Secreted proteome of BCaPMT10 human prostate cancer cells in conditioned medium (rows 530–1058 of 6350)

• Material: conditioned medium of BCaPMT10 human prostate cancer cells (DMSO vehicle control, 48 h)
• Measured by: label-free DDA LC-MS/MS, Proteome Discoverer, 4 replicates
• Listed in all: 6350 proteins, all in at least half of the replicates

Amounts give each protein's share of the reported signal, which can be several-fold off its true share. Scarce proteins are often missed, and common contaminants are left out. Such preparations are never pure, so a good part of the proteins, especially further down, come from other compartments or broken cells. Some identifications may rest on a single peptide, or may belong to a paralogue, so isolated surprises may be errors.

• RPL13A  0.031%, known location: cytoplasm
• RHOA  0.031%, known location: cell membrane and cytoplasm
• CTSL  0.031%, known location: lysosome and apical cell membrane
• SLPI  0.031%, known location: secreted
• PEBP1  0.031%, known location: cytoplasm
• LRPAP1  0.031%, known location: rough endoplasmic reticulum lumen and endoplasmic reticulum
• DNAH7  0.031%, known location: cytoplasm and cytoskeleton
• DUT  0.031%, known location: nucleus and mitochondrion
• GLUD1  0.031%, known location: mitochondrion and endoplasmic reticulum
• BCL9L  0.031%, known location: nucleus
• PSMA4  0.031%, known location: cytoplasm and nucleus
• HADHA  0.031%, known location: mitochondrion
• PSMA7  0.031%, known location: cytoplasm and nucleus
• SF3B3  0.031%, known location: nucleus
• HMGCS1  0.031%, known location: cytoplasm
• CTNNB1  0.03%, known location: cytoplasm and nucleus
• PREP  0.03%, known location: cytoplasm
• TMED9  0.03%, known location: endoplasmic reticulum and Golgi
• CAVIN1  0.03%, known location: membrane and caveola
• ATRN  0.03%, known location: cell membrane and secreted
• CLDN11  0.03%, known location: cell junction and tight junction
• MAN2A1  0.03%, known location: Golgi
• RBBP4  0.03%, known location: nucleus and chromosome
• SLC25A3  0.03%, known location: mitochondrion
• RAD23B  0.03%, known location: nucleus and cytoplasm
• RPS26P11  0.03%
• NOLC1  0.03%, known location: nucleus and nucleolus
• RPL21  0.03%, known location: cytoplasm and cytosol
• ADAT3  0.029%
• TOP1  0.029%, known location: nucleus and nucleolus
• GMPS  0.029%, known location: cytoplasm and cytosol
• EIF2S3  0.029%, known location: cytoplasm and cytosol
• HSPA13  0.029%, known location: microsome and endoplasmic reticulum
• COPG1  0.029%, known location: cytoplasm and Golgi
• PRDX2  0.029%, known location: cytoplasm
• SLC25A31  0.029%, known location: mitochondrion and membrane
• PTMA  0.029%, known location: nucleus
• GLO1  0.029%
• PVR  0.029%, known location: cell membrane and secreted
• CSTF3  0.029%, known location: nucleus
• SEMA7A  0.029%, known location: cell membrane
• PLOD1  0.029%, known location: rough endoplasmic reticulum membrane
• LTA4H  0.028%, known location: cytoplasm
• RPL27A  0.028%, known location: cytoplasm
• ERP44  0.028%, known location: endoplasmic reticulum
• TMSB4X  0.028%, known location: cytoplasm and cytoskeleton
• EPHA2  0.028%, known location: cell membrane and cell projection
• FUBP1  0.028%, known location: nucleus
• IDH1  0.028%, known location: cytoplasm and cytosol
• NAMPT  0.028%, known location: nucleus and cytoplasm
• PAICS  0.028%
• NDUFA13  0.028%, known location: mitochondrion and nucleus
• NLE1  0.028%, known location: nucleus and nucleolus
• CAND1  0.028%, known location: cytoplasm and nucleus
• MYO1C  0.028%, known location: cytoplasm and nucleus
• QARS1  0.028%, known location: cytoplasm and cytosol
• FH  0.028%, known location: mitochondrion and cytoplasm
• RPS28  0.027%, known location: cytoplasm and cytosol
• P4HA1  0.027%, known location: endoplasmic reticulum
• HNRNPAB  0.027%, known location: nucleus and cytoplasm
• NAP1L1  0.027%, known location: nucleus and melanosome
• YBX1  0.027%, known location: cytoplasm and nucleus
• CYCS  0.027%, known location: mitochondrion
• GOT1  0.027%, known location: cytoplasm
• TRIM28  0.027%, known location: nucleus
• TTC38  0.027%
• PSMB1  0.027%, known location: cytoplasm and nucleus
• RPS10  0.027%, known location: cytoplasm and nucleus
• RPS15A  0.027%, known location: cytoplasm and nucleus
• UBE2I  0.027%, known location: nucleus and cytoplasm
• GARS1  0.027%, known location: cytoplasm and cell projection
• RPS17  0.026%, known location: cytoplasm and nucleus
• USP17L15  0.026%, known location: nucleus and endoplasmic reticulum
• CST6  0.026%, known location: secreted
• RUVBL2  0.026%, known location: nucleus and nucleoplasm
• PSAT1  0.026%
• CDC42  0.026%, known location: cell membrane and cytoplasm
• RACGAP1  0.026%, known location: nucleus and cytoplasm
• RPL23A  0.026%, known location: cytoplasm and nucleus
• PSMC2  0.026%, known location: cytoplasm
• PNP  0.026%, known location: cytoplasm
• RAC3  0.026%, known location: cytoplasm and endomembrane system
• SRSF6  0.026%, known location: nucleus
• RPS15  0.026%, known location: cytoplasm
• CS  0.026%, known location: mitochondrion
• UBE4A  0.025%, known location: cytoplasm
• PPM1G  0.025%, known location: cytoplasm and membrane
• RRBP1  0.025%, known location: endoplasmic reticulum
• AGR2  0.025%, known location: secreted and endoplasmic reticulum
• ULBP2  0.025%, known location: cell membrane and endoplasmic reticulum
• EEF1A2  0.025%, known location: endoplasmic reticulum
• NME1  0.025%, known location: cytoplasm and nucleus
• PLXND1  0.025%, known location: cell membrane and cell projection
• CLTCL1  0.025%, known location: cytoplasmic vesicle membrane and membrane
• RUVBL1  0.025%, known location: nucleus and nucleoplasm
• NASP  0.025%, known location: cytoplasm and nucleus
• OPA1  0.025%, known location: mitochondrion
• SRSF7  0.025%, known location: nucleus and cytoplasm
• EIF3C  0.025%, known location: cytoplasm
• SRSF2  0.025%, known location: nucleus and nucleoplasm
• S100A10  0.025%
• RPS23  0.025%, known location: cytoplasm and cytosol
• HNRNPF  0.025%, known location: nucleus and nucleoplasm
• WFDC2  0.025%, known location: secreted
• KHSRP  0.025%, known location: nucleus and cytoplasm
• DDX3X  0.025%, known location: cell membrane and nucleus
• EIF2S3B  0.025%
• B4GALT4  0.025%, known location: Golgi and secreted
• EIF6  0.025%, known location: cytoplasm and nucleus
• PSMC3  0.024%, known location: cytoplasm and nucleus
• MCM4  0.024%, known location: nucleus and chromosome
• DKK2  0.024%, known location: secreted
• SFRP1  0.024%, known location: secreted
• RPS20  0.024%, known location: cytoplasm
• MCM6  0.024%, known location: nucleus and chromosome
• APEX1  0.024%, known location: nucleus and nucleolus
• DSTN  0.024%
• HMGN2  0.024%, known location: nucleus and cytoplasm
• TXNRD1  0.024%, known location: cytoplasm and nucleus
• RARS1  0.024%, known location: cytoplasm and cytosol
• FUCA2  0.024%, known location: secreted
• RPS27  0.024%, known location: cytoplasm and nucleus
• LGALS3  0.024%, known location: cytoplasm and nucleus
• SYNM  0.024%, known location: cytoplasm and cytoskeleton
• EIF3CL  0.024%, known location: cytoplasm
• SMARCA4  0.024%, known location: nucleus
• PCBP2  0.024%, known location: nucleus and cytoplasm
• TXNDC12  0.024%, known location: endoplasmic reticulum
• YARS1  0.024%, known location: cytoplasm and nucleus
• CACYBP  0.024%, known location: nucleus and cytoplasm
• TUBA4B  0.023%, known location: cytoplasm and cytoskeleton
• SUPT16H  0.023%, known location: nucleus and chromosome
• ETFA  0.023%, known location: mitochondrion
• TUBB2B  0.023%, known location: cytoplasm and cytoskeleton
• CNBP  0.023%, known location: nucleus and cytoplasm
• ATP2A1  0.023%, known location: endoplasmic reticulum and sarcoplasmic reticulum membrane
• TUBB2A  0.023%, known location: cytoplasm and cytoskeleton
• NACA  0.023%, known location: cytoplasm and nucleus
• TNNC2  0.023%
• RSL1D1  0.023%, known location: nucleus and nucleolus
• UGDH  0.023%
• SDHA  0.023%, known location: mitochondrion
• SRSF3  0.023%, known location: nucleus and cytoplasm
• RBM25  0.023%, known location: nucleus and cytoplasm
• DUSP8  0.023%, known location: cytoplasm and nucleus
• EIF3L  0.023%, known location: cytoplasm
• LIMA1  0.023%, known location: cytoplasm and cell junction
• DDX10  0.023%, known location: cytoplasm and nucleus
• STOM  0.023%, known location: cell membrane and cytoplasm
• SOD1  0.023%, known location: cytoplasm and nucleus
• ST13  0.023%, known location: cytoplasm
• UTP20  0.023%, known location: nucleus and nucleolus
• EIF5  0.023%, known location: cytoplasm
• NT5E  0.023%, known location: cell membrane
• GLUD2  0.023%, known location: mitochondrion
• C1R  0.023%, known location: secreted and cell surface
• AREG  0.023%, known location: membrane
• NSUN2  0.023%, known location: nucleus and nucleolus
• HMGB2  0.023%, known location: nucleus and chromosome
• HMGB3  0.023%, known location: nucleus and chromosome
• CKB  0.022%, known location: cytoplasm and cytosol
• RPS21  0.022%, known location: cytoplasm and cytosol
• CORO1B  0.022%, known location: cytoplasm and cytoskeleton
• HUWE1  0.022%, known location: cytoplasm and nucleus
• ALDH18A1  0.022%, known location: mitochondrion
• CFH  0.022%, known location: secreted
• ZNF148  0.022%, known location: nucleus
• NQO1  0.022%, known location: cytoplasm and cytosol
• OAT  0.022%, known location: mitochondrion
• PLXNB2  0.022%, known location: cell membrane
• NUDC  0.022%, known location: cytoplasm and cytoskeleton
• PGD  0.022%, known location: cytoplasm
• DDX6  0.022%, known location: cytoplasm and p-body
• RPL37A  0.022%, known location: cytoplasm
• ATP5PO  0.022%, known location: mitochondrion
• SSB  0.022%, known location: nucleus
• LTBP3  0.022%, known location: secreted and extracellular space
• TPM3  0.022%, known location: cytoplasm and cytoskeleton
• SNRNP70  0.022%, known location: nucleus and nucleoplasm
• RANBP1  0.022%
• SGPL1  0.022%, known location: endoplasmic reticulum
• SARS1  0.022%, known location: cytoplasm and nucleus
• PRPF19  0.022%, known location: nucleus and nucleoplasm
• ERO1A  0.022%, known location: endoplasmic reticulum and Golgi
• RPL36  0.022%, known location: cytoplasm and cytosol
• RPL35  0.022%, known location: cytoplasm
• CBX3  0.022%, known location: nucleus
• ITGA3  0.021%, known location: cell membrane and cell projection
• RAB15  0.021%, known location: cell membrane
• RANGAP1  0.021%, known location: cytoplasm and nucleus
• JPT1  0.021%, known location: nucleus and cytoplasm
• AHSA1  0.021%, known location: cytoplasm and cytosol
• CDH2  0.021%, known location: cell membrane and sarcolemma
• RPL10L  0.021%, known location: cytoplasm
• FKBP3  0.021%, known location: nucleus
• DPP3  0.021%, known location: cytoplasm and cytosol
• ZFYVE26  0.021%, known location: cytoplasm and cytoskeleton
• EHD4  0.021%, known location: early endosome membrane and recycling endosome membrane
• RPS14  0.021%, known location: cytoplasm and nucleus
• PSME2  0.021%
• TCOF1  0.021%, known location: nucleus and nucleolus
• PSMC6  0.021%, known location: cytoplasm and nucleus
• EIF4B  0.021%
• UBE2D3  0.021%, known location: cell membrane and endosome membrane
• RBM14  0.021%, known location: nucleus and nucleolus
• SNRPB  0.021%, known location: cytoplasm and cytosol
• C1S  0.021%, known location: secreted and cell surface
• PCMT1  0.021%, known location: cytoplasm and cytosol
• RTN4  0.021%, known location: endoplasmic reticulum and cell membrane
• MANF  0.021%, known location: secreted and endoplasmic reticulum
• PKP3  0.02%, known location: nucleus and cell junction
• PSMA3  0.02%, known location: cytoplasm and nucleus
• PRDX3  0.02%, known location: mitochondrion and cytoplasm
• MAT2A  0.02%
• HERC5  0.02%, known location: cytoplasm and perinuclear region
• PSMA5  0.02%, known location: cytoplasm and nucleus
• AHCYL1  0.02%, known location: endoplasmic reticulum and cytoplasm
• IPO5  0.02%, known location: cytoplasm and nucleus
• MACROH2A1  0.02%, known location: nucleus and chromosome
• PSMD11  0.02%, known location: nucleus and cytoplasm
• DHCR24  0.02%, known location: endoplasmic reticulum and Golgi
• SNRPD2  0.02%, known location: cytoplasm and cytosol
• RALY  0.02%, known location: nucleus
• CAPZA1  0.02%, known location: cytoplasm and cytoskeleton
• GRB2  0.02%, known location: nucleus and cytoplasm
• CDK9  0.02%, known location: nucleus and cytoplasm
• KLK6  0.02%, known location: secreted and nucleus
• MTDH  0.02%, known location: endoplasmic reticulum and nucleus
• HNRNPH3  0.02%, known location: nucleus
• DDX17  0.02%, known location: nucleus and nucleolus
• ACTR3  0.02%, known location: cytoplasm and cytoskeleton
• SASS6  0.02%, known location: cytoplasm and cytoskeleton
• HSPB1  0.02%, known location: cytoplasm and nucleus
• TNPO1  0.02%, known location: cytoplasm and nucleus
• HMBS  0.019%, known location: cytoplasm and cytosol
• S100A13  0.019%, known location: cytoplasm and secreted
• ANXA11  0.019%, known location: cytoplasm and melanosome
• UPF1  0.019%, known location: cytoplasm and p-body
• PTPRF  0.019%, known location: membrane
• ATP6AP2  0.019%, known location: endoplasmic reticulum and lysosome
• GSR  0.019%, known location: mitochondrion and cytoplasm
• HNRNPR  0.019%, known location: nucleus and microsome
• ANXA10  0.019%
• ORC3  0.019%, known location: nucleus and chromosome
• ANXA8L1  0.019%
• UGGT1  0.019%, known location: endoplasmic reticulum
• MARCKS  0.019%, known location: cell membrane and cytoplasm
• TREML2  0.019%, known location: cell membrane
• MYDGF  0.019%, known location: secreted and endoplasmic reticulum
• LY6D  0.019%, known location: cell membrane
• SSBP1  0.019%, known location: mitochondrion
• PYGB  0.019%
• EIF4A3  0.019%, known location: nucleus and cytoplasm
• Q56UQ5, TPT1-like protein  0.019%
• LASP1  0.019%, known location: cytoplasm and cell cortex
• ACTR2  0.019%, known location: cytoplasm and cytoskeleton
• PCDH1  0.019%, known location: cell junction and cell membrane
• SCP2  0.019%, known location: peroxisome and cytoplasm
• CAV1  0.019%, known location: Golgi and cell membrane
• RPL22  0.018%, known location: cytoplasm
• SEPTIN7  0.018%, known location: cytoplasm and chromosome
• RAB14  0.018%, known location: recycling endosome and early endosome membrane
• RPL31  0.018%, known location: cytoplasm
• GFPT1  0.018%
• MT1H  0.018%
• SF3B2  0.018%, known location: nucleus
• VARS1  0.018%
• POFUT1  0.018%, known location: endoplasmic reticulum
• HSD17B10  0.018%, known location: mitochondrion
• RAB11B  0.018%, known location: recycling endosome membrane and cytoplasmic vesicle
• ANKRD52  0.018%
• SMU1  0.018%, known location: cytoplasm and nucleus
• SERPINB7  0.018%, known location: cytoplasm
• SDHB  0.018%, known location: mitochondrion
• FBL  0.018%, known location: nucleus and nucleolus
• ST13P4  0.018%, known location: cytoplasm
• UBE2N  0.018%, known location: nucleus and cytoplasm
• BCAS3  0.018%, known location: nucleus and cytoplasm
• MCM2  0.018%, known location: nucleus and chromosome
• IMMT  0.018%, known location: mitochondrion
• UBE2V1  0.018%, known location: nucleus
• CTSV  0.018%, known location: lysosome
• TES  0.018%, known location: cytoplasm and cell junction
• HTRA1  0.018%, known location: cell membrane and secreted
• ATM  0.018%, known location: nucleus and cytoplasmic vesicle
• PSMB6  0.018%, known location: cytoplasm and nucleus
• BAIAP2  0.018%, known location: cytoplasm and membrane
• RPS27L  0.018%
• DDAH1  0.018%
• TPP1  0.018%, known location: lysosome and melanosome
• CPT2  0.017%, known location: mitochondrion
• CDH13  0.017%, known location: cell membrane and cytoplasm
• ECHS1  0.017%, known location: mitochondrion
• ANXA7  0.017%
• DPP9  0.017%, known location: cytoplasm and cytosol
• ACO2  0.017%, known location: mitochondrion
• STRAP  0.017%, known location: cytoplasm and nucleus
• SRP9  0.017%, known location: cytoplasm
• NRK  0.017%
• PSME1  0.017%
• ARHGDIB  0.017%, known location: cytoplasm and cytosol
• SRSF9  0.017%, known location: nucleus
• GSTO1  0.017%, known location: cytoplasm and cytosol
• DYNLL1  0.017%, known location: cytoplasm and cytoskeleton
• IGSF8  0.017%, known location: cell membrane
• GNB1  0.017%
• CXCL1  0.017%, known location: secreted
• MAP2K1  0.017%, known location: cytoplasm and cytoskeleton
• UBE2C  0.017%
• PPP1CB  0.017%, known location: cytoplasm and nucleus
• AP2A1  0.017%, known location: cell membrane and membrane
• BAG6  0.017%, known location: cytoplasm and cytosol
• MDN1  0.017%, known location: nucleus and nucleolus
• NANS  0.017%
• STMN2  0.017%, known location: cytoplasm and perinuclear region
• EXOC5  0.017%, known location: cytoplasm and midbody
• CPAP  0.017%, known location: cytoplasm and cytoskeleton
• GALNT7  0.017%, known location: Golgi
• G3BP1  0.017%, known location: cytoplasm and cytosol
• RCC2  0.017%, known location: nucleus and nucleolus
• PHF5A  0.017%, known location: nucleus
• CNTNAP4  0.016%, known location: presynaptic cell membrane
• GSPT1  0.016%
• RBM8A  0.016%, known location: nucleus and cytoplasm
• EFNB1  0.016%, known location: cell membrane and membrane raft
• H1-3  0.016%, known location: nucleus and chromosome
• CD47  0.016%, known location: cell membrane
• KMT2A  0.016%, known location: nucleus
• GPRC5A  0.016%, known location: cell membrane and cytoplasmic vesicle membrane
• CDC73  0.016%, known location: nucleus
• DPYSL2  0.016%, known location: cytoplasm and cytosol
• HDGF  0.016%, known location: nucleus and cytoplasm
• DDX19A  0.016%, known location: cytoplasm and nucleus
• TSG101  0.016%, known location: cytoplasm and early endosome membrane
• PLOD3  0.016%, known location: rough endoplasmic reticulum and endoplasmic reticulum
• HDLBP  0.016%, known location: cytoplasm and nucleus
• PSMC5  0.016%, known location: cytoplasm and nucleus
• CYRIB  0.016%, known location: membrane and mitochondrion
• UQCRC1  0.016%, known location: mitochondrion
• ASPH  0.016%, known location: endoplasmic reticulum and sarcoplasmic reticulum membrane
• SRP14  0.016%, known location: cytoplasm
• MRPL39  0.016%, known location: mitochondrion
• TRAP1  0.016%, known location: mitochondrion
• RPL36A  0.016%, known location: cytoplasm
• SEPTIN2  0.016%, known location: cytoplasm and cytoskeleton
• RNASET2  0.016%, known location: secreted and lysosome
• CHTF18  0.016%, known location: nucleus
• MARS1  0.016%, known location: cytoplasm and cytosol
• SMC3  0.016%, known location: nucleus and chromosome
• MYBBP1A  0.016%, known location: cytoplasm and nucleus
• LRRC59  0.016%, known location: microsome membrane and endoplasmic reticulum
• KPNA2  0.016%, known location: cytoplasm and nucleus
• VEGFC  0.016%, known location: secreted
• DDB1  0.016%, known location: cytoplasm and nucleus
• EXOC3L4  0.016%
• RDX  0.016%, known location: cell membrane and cytoplasm
• YWHAH  0.016%
• SAFB  0.016%, known location: nucleus
• ERP29  0.016%, known location: endoplasmic reticulum and melanosome
• COPE  0.016%, known location: cytoplasm and Golgi
• RPL29  0.016%, known location: cytoplasm
• OLFML2A  0.016%, known location: secreted
• CDC37  0.015%, known location: cytoplasm
• NARS1  0.015%, known location: cytoplasm
• AIFM1  0.015%, known location: mitochondrion and cytoplasm
• INPP4B  0.015%
• ALDH9A1  0.015%, known location: cytoplasm and cytosol
• PPP2CA  0.015%, known location: cytoplasm and nucleus
• ST13P5  0.015%, known location: cytoplasm
• FEN1  0.015%, known location: nucleus and nucleolus
• DNAJC3  0.015%, known location: endoplasmic reticulum
• CDCP1  0.015%, known location: cell membrane and secreted
• MT1M  0.015%
• EIF3I  0.015%, known location: cytoplasm
• UBAP2L  0.015%, known location: nucleus and chromosome
• PCSK1N  0.015%, known location: secreted and Golgi
• CAPZB  0.015%, known location: cytoplasm and cytoskeleton
• ANP32B  0.015%, known location: nucleus and cytoplasm
• LMAN1  0.015%, known location: endoplasmic reticulum and Golgi
• PTK7  0.015%, known location: membrane and cell junction
• XPNPEP1  0.015%, known location: cytoplasm and cytosol
• SUMO2  0.015%, known location: nucleus and pml body
• SNRPD3  0.015%, known location: cytoplasm and cytosol
• TOMM70  0.015%, known location: mitochondrion
• RNPEP  0.015%, known location: secreted
• DKK3  0.015%, known location: secreted
• ERAP1  0.015%, known location: endoplasmic reticulum
• MSH6  0.015%, known location: nucleus and chromosome
• EIF3D  0.015%, known location: cytoplasm
• UBE2NL  0.015%
• DLST  0.015%, known location: mitochondrion and nucleus
• NHERF1  0.015%, known location: cytoplasm and apical cell membrane
• ACSL3  0.015%, known location: mitochondrion and peroxisome
• PSMB5  0.015%, known location: cytoplasm and nucleus
• MRPL50  0.015%, known location: mitochondrion
• FABP5P3  0.015%
• DNAJA1  0.015%, known location: membrane and cytoplasm
• RCN1  0.015%, known location: endoplasmic reticulum
• WBP11  0.015%, known location: nucleus and cytoplasm
• USP7  0.015%, known location: nucleus and cytoplasm
• AMIGO2  0.015%, known location: cell membrane and nucleus
• ATP2A3  0.015%, known location: nucleus and endoplasmic reticulum
• NRAS  0.014%, known location: cell membrane and Golgi
• NUTF2  0.014%, known location: cytoplasm and cytosol
• SRP68  0.014%, known location: cytoplasm and nucleus
• LAMP1  0.014%, known location: lysosome and endosome membrane
• DNAH9  0.014%, known location: cytoplasm and cytoskeleton
• FAM3C  0.014%, known location: secreted and cytoplasmic vesicle
• CRABP2  0.014%, known location: cytoplasm and endoplasmic reticulum
• AASDHPPT  0.014%, known location: cytoplasm and cytosol
• BLVRA  0.014%, known location: cytoplasm and cytosol
• NOP56  0.014%, known location: nucleus and nucleolus
• TFPI2  0.014%, known location: secreted
• B4GALT1  0.014%, known location: Golgi and cell membrane
• ADH5  0.014%, known location: cytoplasm
• CHD4  0.014%, known location: nucleus and cytoplasm
• SMARCA2  0.014%, known location: nucleus
• PPT1  0.014%, known location: lysosome and secreted
• ABCB5  0.014%, known location: cell membrane
• ANXA3  0.014%
• BGN  0.014%, known location: secreted and extracellular space
• CRIM1  0.014%, known location: secreted and cell membrane
• RPL3L  0.014%
• ARL6IP1  0.014%, known location: endomembrane system and endoplasmic reticulum
• CHID1  0.014%, known location: secreted and lysosome
• P3H3  0.014%, known location: endoplasmic reticulum
• KIF5B  0.014%, known location: cytoplasm and cytoskeleton
• APRT  0.014%, known location: cytoplasm
• GOLGA1  0.014%, known location: Golgi and cytoplasmic vesicle
• CDH6  0.014%, known location: cell membrane
• TCEA1  0.014%, known location: nucleus
• TPD52L2  0.014%
• THRAP3  0.014%, known location: nucleus and nucleoplasm
• EHD1  0.014%, known location: recycling endosome membrane and early endosome membrane
• PTPRK  0.014%, known location: cell junction and adherens junction
• ADM  0.014%, known location: secreted
• CNN2  0.014%
• ANXA4  0.014%, known location: zymogen granule membrane
• CGNL1  0.014%, known location: cell junction and tight junction
• MRPL46  0.014%, known location: mitochondrion
• MAGOH  0.014%, known location: nucleus and cytoplasm
• CNN3  0.014%
• CD151  0.014%, known location: cell membrane
• DHRS7  0.014%, known location: endoplasmic reticulum
• BOP1  0.014%, known location: nucleus and nucleolus
• SLC16A1  0.014%, known location: cell membrane and basolateral cell membrane
• MCM3  0.014%, known location: nucleus and chromosome
• TACC2  0.014%, known location: cytoplasm and nucleus
• ILF2  0.014%, known location: nucleus and nucleolus
• PGRMC1  0.014%, known location: microsome membrane and smooth endoplasmic reticulum membrane
• NOP2  0.014%, known location: nucleus and nucleolus
• CNPY2  0.014%, known location: endoplasmic reticulum
• RAB10  0.014%, known location: cytoplasmic vesicle membrane and Golgi
• CPNE3  0.014%, known location: nucleus and cytoplasm
• PSMA2  0.014%, known location: cytoplasm and nucleus
• UQCRC2  0.014%, known location: mitochondrion
• POLE4  0.014%, known location: nucleus
• ERH  0.014%, known location: nucleus
• TMPO  0.014%, known location: nucleus and chromosome
• CHMP4B  0.014%, known location: cytoplasm and cytosol
• PPP6R2  0.014%, known location: cytoplasm
• GNG12  0.013%, known location: cell membrane
• CDC5L  0.013%, known location: nucleus and cytoplasm
• KNDC1  0.013%, known location: cell projection and dendrite
• SMC1A  0.013%, known location: nucleus and chromosome
• HNRNPA0  0.013%, known location: nucleus
• H1-4  0.013%, known location: nucleus and chromosome
• DDOST  0.013%, known location: endoplasmic reticulum
• HK2  0.013%, known location: mitochondrion and cytoplasm
• HKDC1  0.013%, known location: cytoplasm and mitochondrion
• BUB3  0.013%, known location: nucleus and chromosome
• COX4I1  0.013%, known location: mitochondrion
• PRDX4  0.013%, known location: cytoplasm and endoplasmic reticulum
• COPS7B  0.013%, known location: cytoplasm and nucleus
• ESYT1  0.013%, known location: endoplasmic reticulum and cell membrane
• TUBA4A  0.013%, known location: cytoplasm and cytoskeleton
• DHCR7  0.013%, known location: endoplasmic reticulum
• ATP6AP1  0.013%, known location: endoplasmic reticulum and cytoplasmic vesicle
• PCOLCE2  0.013%, known location: secreted
• SH3BGRL3  0.013%, known location: cytoplasm and cytosol
• NBL1  0.013%, known location: secreted
• MCM7  0.013%, known location: nucleus and chromosome
• CAPN2  0.013%, known location: cytoplasm and cell membrane
• PSMD1  0.013%
• RAB12  0.013%, known location: recycling endosome membrane and lysosome
• RPN2  0.013%, known location: endoplasmic reticulum
• ACAT2  0.013%, known location: cytoplasm and cytosol
• UBASH3B  0.013%, known location: cytoplasm and nucleus
• PLGRKT  0.013%, known location: cell membrane
• CTSB  0.013%, known location: lysosome and melanosome
• ZMYM4  0.013%
• PSME3  0.013%, known location: nucleus and cytoplasm
• KHDRBS1  0.013%, known location: nucleus and cytoplasm
• DDX1  0.013%, known location: nucleus and cytoplasm
• ACTR1A  0.013%, known location: cytoplasm and cytoskeleton
• HARS1  0.013%, known location: cytoplasm
• FUBP3  0.013%, known location: nucleus
• MKI67  0.013%, known location: chromosome and nucleus
• FDPS  0.013%, known location: cytoplasm
• RRM1  0.013%, known location: cytoplasm
• NSDHL  0.013%, known location: endoplasmic reticulum and lipid droplet
• CBL  0.013%, known location: cytoplasm and cell membrane
• RBBP5  0.013%, known location: nucleus
• RPS24  0.012%, known location: cytoplasm and nucleus
• TXNDC17  0.012%, known location: cytoplasm
• NRBP1  0.012%, known location: cytoplasm and cell cortex
• RTCB  0.012%, known location: nucleus and cytoplasm
• VDAC3  0.012%, known location: mitochondrion and membrane
• GNAT1  0.012%, known location: cell projection and cilium
• SLC25A13  0.012%, known location: mitochondrion
• CCDC47  0.012%, known location: endoplasmic reticulum and rough endoplasmic reticulum membrane
• GAPVD1  0.012%, known location: membrane and endosome
• LDLR  0.012%, known location: cell membrane and membrane
• CPT1A  0.012%, known location: mitochondrion
• SUB1  0.012%, known location: nucleus
• GOLGB1  0.012%, known location: Golgi
• CUL4B  0.012%, known location: cytoplasm and nucleus
• UAP1  0.012%, known location: cytoplasm and cytosol
• AP2B1  0.012%, known location: cell membrane and membrane
• TMED10  0.012%, known location: endoplasmic reticulum and Golgi
• PSMD4  0.012%
• NCLN  0.012%, known location: endoplasmic reticulum
• RPL9  0.012%, known location: cytoplasm
• MYH10  0.012%, known location: cell projection and lamellipodium
• NAXE  0.012%, known location: mitochondrion and secreted
• ABCE1  0.012%, known location: cytoplasm and mitochondrion
• TEAD1  0.012%, known location: nucleus
• TUBB6  0.012%, known location: cytoplasm and cytoskeleton
• ACAT1  0.012%, known location: mitochondrion